Snd1 Staphylococcal nuclease domain-containing protein 1, Rattus norvegicus

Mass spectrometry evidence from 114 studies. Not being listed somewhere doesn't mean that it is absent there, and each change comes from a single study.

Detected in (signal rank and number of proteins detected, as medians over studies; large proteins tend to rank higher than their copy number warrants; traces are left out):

- RCS cells  no. 49 of 3400 (1 study)
- prostate  no. 64 of 3900 (1 study)
- oligodendrocyte precursor cells  no. 71 of 3400 (1 study)
- INS-1 cells  no. 87 of 5000 (1 study)
- heart primordium  no. 120 of 7200 (1 study)
- primitive heart tube  no. 130 of 7100 (1 study)
- submandibular gland  no. 120 of 4700 (1 study)
- INS-1 832/13 cells  no. 100 of 3200 (1 study)
- cardiac fibroblasts  no. 130 of 2800 (1 study)
- PC12 cells  no. 150 of 3600 (3 studies, 110 to 240)
- cardiomyocyte-neuron co-culture  no. 130 of 2500 (1 study)
- bone marrow mesenchymal stromal cells  no. 220 of 7300 (1 study)
- neurointermediate lobe of pituitary  no. 240 of 7400 (2 studies, 240 to 250)
- INS-1E cells  no. 230 of 6300 (2 studies, 120 to 340)
- NR8383 cells  no. 180 of 3700 (2 studies, 120 to 240)
- NR8383 macrophages  no. 120 of 1300 (1 study)
- ovary  no. 170 of 2400 (1 study)
- cardiomyocytes  no. 210 of 3500 (4 studies, 120 to 900)
- astrocytes  no. 170 of 2200 (2 studies, 68 to 280)
- cultured neuronal cells  no. 300 of 6300 (1 study)
- biotube graft  no. 190 of 1600 (1 study)
- liver  no. 260 of 3000 (14 studies, middle half 220 to 330)
- cortical neurons  no. 290 of 3300 (2 studies, 250 to 320)
- C6 cells  no. 170 of 1100 (2 studies, 67 to 270)
- thymus  no. 320 of 3800 (1 study)
- left atrium  no. 430 of 5600 (1 study)
- right atrium  no. 470 of 5700 (1 study)
- R28 cells  no. 430 of 4200 (1 study)
- tendon  no. 100 of 220 (1 study)
- atrial cardiomyocytes  no. 500 of 4400 (1 study)
- frontal cortex  no. 610 of 5800 (2 studies, 340 to 880)
- cochlea  no. 370 of 2000 (1 study)
- periodontal ligament  no. 200 of 600 (1 study)
- lung  no. 610 of 5100 (3 studies, 510 to 730)
- lateral septum  no. 530 of 3800 (1 study)
- medial amygdala  no. 650 of 4500 (1 study)
- cerebellum molecular layer  no. 720 of 5100 (1 study)
- colon  no. 430 of 1800 (1 study)
- primary hepatocytes  no. 470 of 2200 (1 study)
- spleen  no. 520 of 2600 (1 study)
- heart ventricle  no. 480 of 2100 (1 study)
- liver microtissues  no. 310 of 880 (1 study)
- right ventricle  no. 770 of 5300 (1 study)
- left ventricle  no. 780 of 5400 (1 study)
- spinal cord  no. 840 of 5500 (4 studies, 490 to 1400)
- cerebellar white matter  no. 820 of 4900 (1 study)
- medial prefrontal cortex  no. 780 of 4500 (1 study)
- glomerulus  no. 1000 of 6200 (1 study)
- trigeminal ganglion  no. 950 of 4800 (1 study)
- kidney tubules  no. 1100 of 5900 (1 study)
- hippocampus  no. 920 of 4200 (10 studies, middle half 750 to 1000)
- kidney  no. 900 of 4000 (6 studies, 760 to 930)
- heart left ventricle  no. 850 of 3300 (4 studies, 360 to 1500)
- skin  no. 430 of 780 (1 study)
- nucleus accumbens  no. 1200 of 5900 (2 studies, 650 to 1800)
- cerebral cortex  no. 1100 of 3900 (1 study)
- brain  no. 1000 of 3200 (9 studies, middle half 790 to 1100)
- skeletal muscle  no. 910 of 2600 (2 studies, 880 to 940)
- heart  no. 1200 of 4100 (10 studies, middle half 860 to 1400)
- neocortex  no. 1100 of 3300 (1 study)
- testis  no. 1100 of 3000 (4 studies, 830 to 1200)
- ependymal cells  no. 680 of 1100 (1 study)
- Sertoli cells  no. 1700 of 4400 (1 study)
- spermatids  no. 2000 of 4200 (1 study)
- spermatocytes  no. 2200 of 4300 (1 study)

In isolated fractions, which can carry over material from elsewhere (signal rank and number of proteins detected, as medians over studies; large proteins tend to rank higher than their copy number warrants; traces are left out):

- INS-1E cells, membranes  no. 150 of 9300 (1 study)
- L6 myoblasts, membranes  no. 200 of 6200 (1 study)
- frontal cortex, synaptosomes  no. 320 of 6700 (1 study)
- PC12 cells, culture medium  no. 160 of 1600 (2 studies, 120 to 190)
- right ventricle, mitochondria  no. 240 of 2500 (1 study)
- NR8383 cells, culture medium  no. 150 of 780 (1 study)
- cultured neurons, membranes  no. 280 of 2300 (1 study)
- cultured neuronal cells, culture medium  no. 380 of 2900 (1 study)
- prefrontal cortex, synaptosomes  no. 300 of 1800 (1 study)
- C6 cells, culture medium  no. 180 of 630 (1 study)
- cardiomyocytes, membranes and myofilaments  no. 290 of 1500 (1 study)
- hippocampus, synaptosomes  no. 350 of 2100 (1 study)
- INS-1E cells, nucleus  no. 750 of 9300 (1 study)
- INS-1E cells, cytoplasm  no. 680 of 6800 (1 study)
- juxtamedullary renal cortex, depleted of abundant proteins  no. 380 of 1500 (1 study)
- hippocampus, synaptoneurosomes  no. 630 of 3800 (1 study)
- outer renal cortex, depleted of abundant proteins  no. 390 of 1500 (1 study)
- liver, microsomes  no. 880 of 5400 (1 study)

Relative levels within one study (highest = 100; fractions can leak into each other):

- left atrium 100, right atrium 83, left ventricle 50, right ventricle 50
- liver 100, spleen 31, lung 27, kidney 25, down to heart 11
- liver 100, kidney 38, brain 32, testis 28
- fractions of INS-1E cells: membranes 100, whole 47, cytoplasm 30, nucleus 30

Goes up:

- heart tissue of rats; myocardial infarction vs sham operation, 15 days after operation: quantified only in MI day 15 (n=3)
- heart tissue of rats; 15 days vs day of myocardial infarction, untreated: quantified only in MI day 15 (n=3)

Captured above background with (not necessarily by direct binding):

- RNA-interactome-capture pull-downs from cultured neonatal rat cardiomyocytes; UV crosslinked vs non-crosslinked, phenylephrine-treated cells: 2.7× (n=2)
- RFP-Trap pull-downs from neonatal rat ventricular myocytes; PDE3A1-mCherry pull-down vs mCherry alone: quantified only in PDE3A1 bait (n=3)
- RFP-Trap pull-downs from neonatal rat ventricular myocytes; PDE3A2-mCherry pull-down vs mCherry alone: quantified only in PDE3A2 bait (n=3)

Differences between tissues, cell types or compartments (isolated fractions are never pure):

- Rattus norvegicus; brain vs liver: 3.1× lower (n=3)
- Rattus norvegicus INS-1E cells; cytoplasm vs total lysate: 2.1× lower (n=3)
- Rattus norvegicus INS-1E cells; membrane fraction vs total lysate: 1.7× higher (n=3)
- Rattus norvegicus INS-1E cells; nucleus vs total lysate: 1.6× lower (n=3)
- Rattus norvegicus; kidney vs liver: 2.8× lower (n=3)
- heart tissue of rats; left atrium vs left ventricle: 2× higher (n=3)
- Rattus norvegicus; liver vs brain: 5.6× higher (n=8, technical repeats)
- Rattus norvegicus; skeletal muscle vs liver, both fresh frozen: 8× lower (n=4)
- heart tissue of rats; right atrium vs right ventricle: 1.7× higher (n=3)
- Rattus norvegicus; testis vs liver, both fresh frozen: 7× lower (n=4)
- Rattus norvegicus; testis vs kidney: 1.9× lower (n=4)
- Rattus norvegicus; testis vs liver: 2.7× lower (n=3)

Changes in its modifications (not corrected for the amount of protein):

- T239 phosphorylation (Q66X93): differentiated rat L6 myotubes; aripiprazole vs untreated: quantified only in aripiprazole (n=4)